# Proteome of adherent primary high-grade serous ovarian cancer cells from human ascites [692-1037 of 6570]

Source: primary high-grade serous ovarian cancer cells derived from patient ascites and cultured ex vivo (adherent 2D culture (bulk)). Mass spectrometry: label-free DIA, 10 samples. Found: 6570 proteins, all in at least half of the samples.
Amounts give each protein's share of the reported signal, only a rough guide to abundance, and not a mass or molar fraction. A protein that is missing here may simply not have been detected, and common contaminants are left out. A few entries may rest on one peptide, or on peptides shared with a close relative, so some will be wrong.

Gene name	Name	Amount (ppm)	Detected in
ATP6V1A	V-type proton ATPase catalytic subunit A	200	10/10
UPF1	Regulator of nonsense transcripts 1	200	10/10
IPO5	Importin-5	200	10/10
PSMD8	26S proteasome non-ATPase regulatory subunit 8	200	10/10
RALY	RNA-binding protein Raly	200	10/10
ACTBL2	Beta-actin-like protein 2	200	10/10
AP2S1	AP-2 complex subunit sigma	200	10/10
FDXR	NADPH:adrenodoxin oxidoreductase, mitochondrial	200	10/10
GLS	Glutaminase kidney isoform, mitochondrial	200	10/10
SDHB	Succinate dehydrogenase [ubiquinone] iron-sulfur subunit, mitochondrial	200	10/10
AIMP2	Aminoacyl tRNA synthase complex-interacting multifunctional protein 2	200	10/10
CREB1	Cyclic AMP-responsive element-binding protein 1	200	10/10
SNX2	Sorting nexin-2	200	10/10
PPP2CB	Serine/threonine-protein phosphatase 2A catalytic subunit beta isoform	200	10/10
HNRNPL	Heterogeneous nuclear ribonucleoprotein L	200	10/10
STRAP	Serine-threonine kinase receptor-associated protein	200	10/10
SRP54	Signal recognition particle subunit SRP54	200	10/10
GLRX	Glutaredoxin-1	200	10/10
DPP3	Dipeptidyl peptidase 3	200	10/10
LAMTOR1	Ragulator complex protein LAMTOR1	200	10/10
STOML2	Stomatin-like protein 2, mitochondrial	200	10/10
GSR	Glutathione reductase, mitochondrial	200	10/10
PGM3	Phosphoacetylglucosamine mutase	200	10/10
UBE2D3/UBE2D2	Ubiquitin-conjugating enzyme E2 D3	200	10/10
CAST	Calpastatin	200	10/10
TAX1BP3	Tax1-binding protein 3	200	10/10
CPSF6	Cleavage and polyadenylation specificity factor subunit 6	200	10/10
AK1	Adenylate kinase isoenzyme 1	200	10/10
CSE1L	Exportin-2	200	10/10
PABPN1	Polyadenylate-binding protein 2	200	10/10
LMNB2	Lamin-B2	200	10/10
TMX3	Protein disulfide-isomerase TMX3	200	10/10
UQCRC2	Cytochrome b-c1 complex subunit 2, mitochondrial	200	10/10
SRP9	Signal recognition particle 9 kDa protein	200	10/10
VARS1	Valine--tRNA ligase	190	10/10
NME1	Nucleoside diphosphate kinase A	190	10/10
TMED9	Transmembrane emp24 domain-containing protein 9	190	10/10
TAGLN	Transgelin	190	10/10
HNRNPH2	Heterogeneous nuclear ribonucleoprotein H2	190	10/10
GLO1	Lactoylglutathione lyase	190	10/10
GLYR1	Cytokine-like nuclear factor N-PAC	190	10/10
MOGS	Mannosyl-oligosaccharide glucosidase	190	10/10
VTA1	Vacuolar protein sorting-associated protein VTA1 homolog	190	10/10
ATP5PB	ATP synthase peripheral stalk subunit b, mitochondrial	190	10/10
POLR1B	DNA-directed RNA polymerase I subunit RPA2	190	10/10
GRPEL1	GrpE protein homolog 1, mitochondrial	190	10/10
TIMM44	Mitochondrial import inner membrane translocase subunit TIM44	190	10/10
PAFAH1B3	Platelet-activating factor acetylhydrolase IB subunit alpha1	190	10/10
ASPH	Aspartyl/asparaginyl beta-hydroxylase	190	10/10
HUWE1	E3 ubiquitin-protein ligase HUWE1	190	10/10
NDUFS8	NADH dehydrogenase [ubiquinone] iron-sulfur protein 8, mitochondrial	190	10/10
EPRS1	Bifunctional glutamate/proline--tRNA ligase	190	10/10
GNAI2	Guanine nucleotide-binding protein G(i) subunit alpha-2	190	10/10
RANBP1	Ran-specific GTPase-activating protein	190	10/10
PGM2	Phosphopentomutase	190	10/10
MON1A	Vacuolar fusion protein MON1 homolog A	190	10/10
LRRC47	Leucine-rich repeat-containing protein 47	190	10/10
SQSTM1	Sequestosome-1	190	10/10
PGLS	6-phosphogluconolactonase	180	10/10
MAPK1	Mitogen-activated protein kinase 1	180	10/10
TST	Thiosulfate sulfurtransferase	180	10/10
DNAAF5	Dynein axonemal assembly factor 5	180	10/10
TUBA1C	Tubulin alpha-1C chain	180	10/10
PSMD13	26S proteasome non-ATPase regulatory subunit 13	180	10/10
H6PD	GDH/6PGL endoplasmic bifunctional protein	180	10/10
SARNP	SAP domain-containing ribonucleoprotein	180	10/10
RAC1	Ras-related C3 botulinum toxin substrate 1	180	10/10
MLEC	Malectin	180	10/10
RAB18	Ras-related protein Rab-18	180	10/10
EEF1E1	Eukaryotic translation elongation factor 1 epsilon-1	180	10/10
SERPINB6	Serpin B6	180	10/10
PSMD7	26S proteasome non-ATPase regulatory subunit 7	180	10/10
AOC1	Diamine oxidase [copper-containing]	180	10/10
MTHFD1	C-1-tetrahydrofolate synthase, cytoplasmic	180	10/10
TNPO1	Transportin-1	180	10/10
SLC25A24	Mitochondrial adenyl nucleotide antiporter SLC25A24	180	10/10
ABCD3	ATP-binding cassette sub-family D member 3	180	10/10
PSMC6	26S proteasome regulatory subunit 10B	180	10/10
SKP1	S-phase kinase-associated protein 1	180	10/10
LMBR1	Limb region 1 protein homolog	180	10/10
EIF3A	Eukaryotic translation initiation factor 3 subunit A	180	10/10
DNASE2	Deoxyribonuclease-2-alpha	180	10/10
GET3	ATPase GET3	180	10/10
PPP1R12A	Protein phosphatase 1 regulatory subunit 12A	180	10/10
HLA-B	HLA class I histocompatibility antigen, B alpha chain	180	10/10
MTHFD1L	Monofunctional C1-tetrahydrofolate synthase, mitochondrial	180	10/10
EXOC1	Exocyst complex component 1	180	10/10
DARS1	Aspartate--tRNA ligase, cytoplasmic	180	10/10
RCN2	Reticulocalbin-2	180	10/10
GPD2	Glycerol-3-phosphate dehydrogenase, mitochondrial	180	10/10
ESYT2	Extended synaptotagmin-2	180	10/10
MYO1C	Unconventional myosin-Ic	180	10/10
FH	Fumarate hydratase, mitochondrial	180	10/10
KTN1	Kinectin	180	10/10
BAG3	BAG family molecular chaperone regulator 3	180	10/10
LAMTOR3	Ragulator complex protein LAMTOR3	180	10/10
BAX	Apoptosis regulator BAX	180	10/10
AP3S1	AP-3 complex subunit sigma-1	180	10/10
PFKP	ATP-dependent 6-phosphofructokinase, platelet type	180	10/10
UQCRB	Cytochrome b-c1 complex subunit 7	180	10/10
MMUT	Methylmalonyl-CoA mutase, mitochondrial	180	10/10
SEC24C	Protein transport protein Sec24C	170	10/10
FKBP3	Peptidyl-prolyl cis-trans isomerase FKBP3	170	10/10
GOT1	Aspartate aminotransferase, cytoplasmic	170	10/10
RAB11B	Ras-related protein Rab-11B	170	10/10
CYB5B	Cytochrome b5 type B	170	10/10
PSMB2	Proteasome subunit beta type-2	170	10/10
TPR	Nucleoprotein TPR	170	10/10
CTNNA2	Catenin alpha-2	170	10/10
MAT2A	S-adenosylmethionine synthase isoform type-2	170	10/10
SRP14	Signal recognition particle 14 kDa protein	170	10/10
LRPAP1	Alpha-2-macroglobulin receptor-associated protein	170	10/10
CTSL	Procathepsin L	170	10/10
ERLIN2	Erlin-2	170	10/10
TAPBP	Tapasin	170	10/10
RAB1A	Ras-related protein Rab-1A	170	10/10
DSG2	Desmoglein-2	170	10/10
GPX8	Probable glutathione peroxidase 8	170	10/10
ACAT2	Acetyl-CoA acetyltransferase, cytosolic	170	10/10
PALM2AKAP2	PALM2-AKAP2 fusion protein	170	10/10
SEC13	Protein SEC13 homolog	170	10/10
HM13	Signal peptide peptidase	170	10/10
OXSR1	Serine/threonine-protein kinase OSR1	170	10/10
PRKAR1A	cAMP-dependent protein kinase type I-alpha regulatory subunit	170	10/10
HINT1	Adenosine 5'-monophosphoramidase HINT1	170	10/10
BZW1	eIF5-mimic protein 2	170	10/10
PSMD3	26S proteasome non-ATPase regulatory subunit 3	170	10/10
PRKDC	DNA-dependent protein kinase catalytic subunit	170	10/10
PLPBP	Pyridoxal phosphate homeostasis protein	170	10/10
SSBP1	Single-stranded DNA-binding protein, mitochondrial	170	10/10
MAOA	Amine oxidase [flavin-containing] A	170	10/10
AK2	Adenylate kinase 2, mitochondrial	170	10/10
STAT1	Signal transducer and activator of transcription 1-alpha/beta	170	10/10
TGS1	Trimethylguanosine synthase	170	10/10
NOMO2	BOS complex subunit NOMO2	170	10/10
SARS1	Serine--tRNA ligase, cytoplasmic	170	10/10
LTA4H	Leukotriene A-4 hydrolase	170	10/10
CIRBP	Cold-inducible RNA-binding protein	170	10/10
SERPINB8	Serpin B8	170	10/10
MRPL17	Large ribosomal subunit protein bL17m	170	10/10
PSMB3	Proteasome subunit beta type-3	170	10/10
TBCA	Tubulin-specific chaperone A	170	10/10
TARDBP	TAR DNA-binding protein 43	170	10/10
ITGA3	Integrin alpha-3	170	10/10
STX12	Syntaxin-12	170	10/10
PLXDC2	Plexin domain-containing protein 2	170	10/10
BCAT1	Branched-chain-amino-acid aminotransferase, cytosolic	170	10/10
RTRAF	RNA transcription, translation and transport factor protein	170	10/10
COPS3	COP9 signalosome complex subunit 3	170	10/10
PPA2	Inorganic pyrophosphatase 2, mitochondrial	170	10/10
RBMS1	RNA-binding motif, single-stranded-interacting protein 1	170	10/10
RPS23	Small ribosomal subunit protein uS12	170	10/10
CRIP2	Cysteine-rich protein 2	170	10/10
MTPN	Myotrophin	160	10/10
GATD3	Glutamine amidotransferase-like class 1 domain-containing protein 3, mitochondrial	160	10/10
AGPS	Alkyldihydroxyacetonephosphate synthase, peroxisomal	160	10/10
WARS1	Tryptophan--tRNA ligase, cytoplasmic	160	10/10
EIF6	Eukaryotic translation initiation factor 6	160	10/10
DYNC1I2	Cytoplasmic dynein 1 intermediate chain 2	160	10/10
PFN2	Profilin-2	160	10/10
SLC3A2	Amino acid transporter heavy chain SLC3A2	160	10/10
MINPP1	Multiple inositol polyphosphate phosphatase 1	160	10/10
AMPD2	AMP deaminase 2	160	10/10
ETHE1	Persulfide dioxygenase ETHE1, mitochondrial	160	10/10
ARL8A	ADP-ribosylation factor-like protein 8A	160	10/10
NDUFS3	NADH dehydrogenase [ubiquinone] iron-sulfur protein 3, mitochondrial	160	10/10
EIF5	Eukaryotic translation initiation factor 5	160	10/10
PQBP1	Polyglutamine-binding protein 1	160	10/10
FBL	rRNA 2'-O-methyltransferase fibrillarin	160	10/10
NCSTN	Nicastrin	160	10/10
SAMM50	Sorting and assembly machinery component 50 homolog	160	10/10
MBNL1	Muscleblind-like protein 1	160	10/10
FAM114A1	Protein NOXP20	160	10/10
SNRPG	Small nuclear ribonucleoprotein G	160	10/10
CTNNB1	Catenin beta-1	160	10/10
CNDP2	Cytosolic non-specific dipeptidase	160	10/10
RSU1	Ras suppressor protein 1	160	10/10
EIF3E	Eukaryotic translation initiation factor 3 subunit E	160	10/10
NSDHL	Sterol-4-alpha-carboxylate 3-dehydrogenase, decarboxylating	160	10/10
COPS2	COP9 signalosome complex subunit 2	160	10/10
RAD23B	UV excision repair protein RAD23 homolog B	160	10/10
BTF3	Transcription factor BTF3	160	10/10
OCIAD2	OCIA domain-containing protein 2	160	10/10
PSMB6	Proteasome subunit beta type-6	160	10/10
ATP6V1C1	V-type proton ATPase subunit C 1	160	10/10
ZMPSTE24	CAAX prenyl protease 1 homolog	160	10/10
ATP6V1B2	V-type proton ATPase subunit B, brain isoform	160	10/10
SMCR8	Guanine nucleotide exchange protein SMCR8	160	9/10
TSPAN3	Tetraspanin-3	160	10/10
NDUFB11	NADH dehydrogenase [ubiquinone] 1 beta subcomplex subunit 11, mitochondrial	160	10/10
SPCS1	Signal peptidase complex subunit 1	160	10/10
RAP1A	Ras-related protein Rap-1A	160	10/10
SH3BGRL	Adapter SH3BGRL	160	10/10
PNP	Purine nucleoside phosphorylase	160	10/10
RNPEP	Aminopeptidase B	160	10/10
APEH	Acylamino-acid-releasing enzyme	160	10/10
DDX6	Probable ATP-dependent RNA helicase DDX6	160	10/10
FDPS	Farnesyl pyrophosphate synthase	160	10/10
ALG11	GDP-Man:Man(3)GlcNAc(2)-PP-Dol alpha-1,2-mannosyltransferase	160	10/10
TMEM209	Transmembrane protein 209	160	10/10
TMT1A	Thiol S-methyltransferase TMT1A	160	10/10
COL6A3	Collagen alpha-3(VI) chain	160	10/10
MYBBP1A	Myb-binding protein 1A	160	10/10
KPNA6	Importin subunit alpha-7	160	10/10
HPCAL1	Hippocalcin-like protein 1	160	10/10
FARSA	Phenylalanine--tRNA ligase alpha subunit	160	10/10
SUCLG1	Succinate--CoA ligase [ADP/GDP-forming] subunit alpha, mitochondrial	160	10/10
LETM1	Mitochondrial proton/calcium exchanger protein	160	10/10
ACOT9	Acyl-coenzyme A thioesterase 9, mitochondrial	160	10/10
NAGK	N-acetyl-D-glucosamine kinase	160	10/10
ACAA1	3-ketoacyl-CoA thiolase, peroxisomal	150	10/10
UQCRFS1	Cytochrome b-c1 complex subunit Rieske, mitochondrial	150	10/10
DYNLRB1	Dynein light chain roadblock-type 1	150	10/10
TRIM25	E3 ubiquitin/ISG15 ligase TRIM25	150	10/10
MRPL12	Large ribosomal subunit protein bL12m	150	10/10
EIF3G	Eukaryotic translation initiation factor 3 subunit G	150	10/10
DLAT	Dihydrolipoyllysine-residue acetyltransferase component of pyruvate dehydrogenase complex, mitochondrial	150	10/10
GSTM3	Glutathione S-transferase Mu 3	150	10/10
HNRNPUL1	Heterogeneous nuclear ribonucleoprotein U-like protein 1	150	10/10
SSR3	Translocon-associated protein subunit gamma	150	10/10
TMEM167A	Protein kish-A	150	10/10
SNRPN	Small nuclear ribonucleoprotein-associated protein N	150	10/10
PSMD14	26S proteasome non-ATPase regulatory subunit 14	150	10/10
IGFBP4	Insulin-like growth factor-binding protein 4	150	10/10
CD47	Leukocyte surface antigen CD47	150	10/10
DPM1	Dolichol-phosphate mannosyltransferase subunit 1	150	10/10
SUCLG2	Succinate--CoA ligase [GDP-forming] subunit beta, mitochondrial	150	10/10
MACF1	Microtubule-actin cross-linking factor 1, isoforms 1/2/3/4/5	150	10/10
BUB3	Mitotic checkpoint protein BUB3	150	10/10
NRAS	GTPase NRas	150	10/10
UFD1	Ubiquitin recognition factor in ER-associated degradation protein 1	150	10/10
PFDN6	Prefoldin subunit 6	150	10/10
ACADM	Medium-chain specific acyl-CoA dehydrogenase, mitochondrial	150	10/10
ALDH1A2	Retinal dehydrogenase 2	150	10/10
HMOX2	Heme oxygenase 2	150	10/10
ANP32B	Acidic leucine-rich nuclear phosphoprotein 32 family member B	150	10/10
SF3B1	Splicing factor 3B subunit 1	150	10/10
USO1	General vesicular transport factor p115	150	10/10
COPG2	Coatomer subunit gamma-2	150	10/10
PEPD	Xaa-Pro dipeptidase	150	10/10
U2AF1	Splicing factor U2AF 35 kDa subunit	150	10/10
CKAP5	Cytoskeleton-associated protein 5	150	10/10
VPS4B	Vacuolar protein sorting-associated protein 4B	150	10/10
COPG1	Coatomer subunit gamma-1	150	10/10
SH3GL1	Endophilin-A2	150	10/10
ACTR1B	Beta-centractin	150	10/10
ACSL1	Long-chain-fatty-acid--CoA ligase 1	150	10/10
IARS1	Isoleucine--tRNA ligase, cytoplasmic	150	10/10
C1QBP	Complement component 1 Q subcomponent-binding protein, mitochondrial	150	10/10
VAPB	Vesicle-associated membrane protein-associated protein B/C	150	10/10
TMED5	Transmembrane emp24 domain-containing protein 5	150	10/10
CDV3	Protein CDV3 homolog	150	10/10
ALDH18A1	Delta-1-pyrroline-5-carboxylate synthase	150	10/10
SEC23IP	SEC23-interacting protein	150	10/10
EIF5B	Eukaryotic translation initiation factor 5B	150	10/10
HACD3	Very-long-chain (3R)-3-hydroxyacyl-CoA dehydratase 3	150	10/10
IGF2BP2	Insulin-like growth factor 2 mRNA-binding protein 2	150	10/10
SFXN1	Sideroflexin-1	150	10/10
PRMT1	Protein arginine N-methyltransferase 1	150	10/10
EPS15	Epidermal growth factor receptor substrate 15	150	10/10
ENGASE	Cytosolic endo-beta-N-acetylglucosaminidase	150	10/10
TOR1AIP1	Torsin-1A-interacting protein 1	150	10/10
SF3B3	Splicing factor 3B subunit 3	150	10/10
GRHPR	Glyoxylate reductase/hydroxypyruvate reductase	150	10/10
ESYT1	Extended synaptotagmin-1	150	10/10
PLXNA4	Plexin-A4	150	10/10
UBA2	SUMO-activating enzyme subunit 2	150	10/10
GART	Trifunctional purine biosynthetic protein adenosine-3	150	10/10
ACAT1	Acetyl-CoA acetyltransferase, mitochondrial	150	10/10
RNPS1	RNA-binding protein with serine-rich domain 1	140	10/10
STX7	Syntaxin-7	140	10/10
GNL3	Guanine nucleotide-binding protein-like 3	140	10/10
EHD3	EH domain-containing protein 3	140	10/10
HS1BP3	HCLS1-binding protein 3	140	10/10
RPS27	Small ribosomal subunit protein eS27	140	10/10
SHMT2	Serine hydroxymethyltransferase, mitochondrial	140	10/10
ME1	NADP-dependent malic enzyme	140	10/10
NMT1	Glycylpeptide N-tetradecanoyltransferase 1	140	10/10
LYPLA1	Acyl-protein thioesterase 1	140	10/10
AIFM1	Apoptosis-inducing factor 1, mitochondrial	140	10/10
ME2	NAD-dependent malic enzyme, mitochondrial	140	10/10
PSME2	Proteasome activator complex subunit 2	140	10/10
TXNRD2	Thioredoxin reductase 2, mitochondrial	140	10/10
PAK2	Serine/threonine-protein kinase PAK 2	140	10/10
HSP90AB4P	Putative heat shock protein HSP 90-beta 4	140	10/10
FLOT1	Flotillin-1	140	10/10
SDCBP	Syntenin-1	140	10/10
NUDC	Nuclear migration protein nudC	140	10/10
ELOVL5	Very long chain fatty acid elongase 5	140	10/10
FUBP3	Far upstream element-binding protein 3	140	10/10
MYOF	Myoferlin	140	10/10
SUMO2	Small ubiquitin-related modifier 2	140	10/10
SCCPDH	Saccharopine dehydrogenase-like oxidoreductase	140	10/10
EEA1	Early endosome antigen 1	140	10/10
BLVRA	Biliverdin reductase A	140	10/10
MYH3	Myosin-3	140	10/10
SUMO1	Small ubiquitin-related modifier 1	140	10/10
AK4	Adenylate kinase 4, mitochondrial	140	10/10
COL6A1	Collagen alpha-1(VI) chain	140	10/10
HIBADH	3-hydroxyisobutyrate dehydrogenase, mitochondrial	140	10/10
COX4I1	Cytochrome c oxidase subunit 4 isoform 1, mitochondrial	140	10/10
LGALS3	Galectin-3	140	10/10
ACAA2	3-ketoacyl-CoA thiolase, mitochondrial	140	10/10
DCTN1	Dynactin subunit 1	140	10/10
EHD1	EH domain-containing protein 1	140	10/10
RBM4B	RNA-binding protein 4B	140	10/10
LAMC1	Laminin subunit gamma-1	140	10/10
OCIAD1	OCIA domain-containing protein 1	140	10/10
IDI1	Isopentenyl-diphosphate Delta-isomerase 1	140	10/10
EIF3D	Eukaryotic translation initiation factor 3 subunit D	140	10/10
TNKS1BP1	182 kDa tankyrase-1-binding protein	140	10/10
SEC24D	Protein transport protein Sec24D	140	10/10
DNAJB11	DnaJ homolog subfamily B member 11	140	10/10
PDCD5	Programmed cell death protein 5	140	10/10
ARL3	ADP-ribosylation factor-like protein 3	140	10/10
MAPRE1	Microtubule-associated protein RP/EB family member 1	140	10/10
KHDRBS1	KH domain-containing, RNA-binding, signal transduction-associated protein 1	140	10/10
PRCP	Lysosomal Pro-X carboxypeptidase	140	10/10
COPZ1	Coatomer subunit zeta-1	140	10/10
SRSF11	Serine/arginine-rich splicing factor 11	140	10/10
CRKL	Crk-like protein	140	10/10
EIF4G2	Eukaryotic translation initiation factor 4 gamma 2	140	10/10
TMOD3	Tropomodulin-3	140	10/10
TOP1	DNA topoisomerase 1	140	10/10
ATP6V1H	V-type proton ATPase subunit H	140	10/10
H1-3	Histone H1.3	140	10/10
PTPA	Serine/threonine-protein phosphatase 2A activator	140	10/10
RUVBL2	RuvB-like 2	140	10/10
ANXA8	Annexin A8	140	10/10
LONP1	Lon protease homolog, mitochondrial	140	10/10
FKBP2	Peptidyl-prolyl cis-trans isomerase FKBP2	140	10/10
PAICS	Bifunctional phosphoribosylaminoimidazole carboxylase/phosphoribosylaminoimidazole succinocarboxamide synthetase	140	10/10
IARS2	Isoleucine--tRNA ligase, mitochondrial	140	10/10
GSTM2	Glutathione S-transferase Mu 2	140	10/10
PTRH2	Peptidyl-tRNA hydrolase 2, mitochondrial	140	10/10
SEC14L2	SEC14-like protein 2	140	10/10
ALDH7A1	Alpha-aminoadipic semialdehyde dehydrogenase	140	10/10
EIF4A3	Eukaryotic initiation factor 4A-III	140	10/10
PSMD1	26S proteasome non-ATPase regulatory subunit 1	140	10/10
SLC25A11	Mitochondrial 2-oxoglutarate/malate carrier protein	130	10/10
VCAM1	Vascular cell adhesion protein 1	130	10/10
NDUFS1	NADH-ubiquinone oxidoreductase 75 kDa subunit, mitochondrial	130	10/10
UQCRC1	Cytochrome b-c1 complex subunit 1, mitochondrial	130	10/10
OTUB1	Ubiquitin thioesterase OTUB1	130	10/10
ESD	S-formylglutathione hydrolase	130	10/10
ATP2B4	Plasma membrane calcium-transporting ATPase 4	130	10/10